Trypanosoma cruzi Tc00.1047053511807.190 Uncharacterized protein [Q4E1C6]

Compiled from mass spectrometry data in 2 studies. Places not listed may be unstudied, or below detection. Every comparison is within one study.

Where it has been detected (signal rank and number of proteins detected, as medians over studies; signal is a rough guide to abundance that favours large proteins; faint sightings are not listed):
- trypomastigotes: no. 310 of 3400 (1 study)
- amastigotes: no. 370 of 4700 (1 study)
- epimastigotes: no. 2100 of 7500 (1 study)
- cultured cells: no. 1200 of 1900 (1 study)

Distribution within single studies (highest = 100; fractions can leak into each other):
- trypomastigotes 100, amastigotes 66, epimastigotes 10

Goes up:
- amastigote vs epimastigote stage — Trypanosoma cruzi CL Brener parasites — 6.5x (n=8)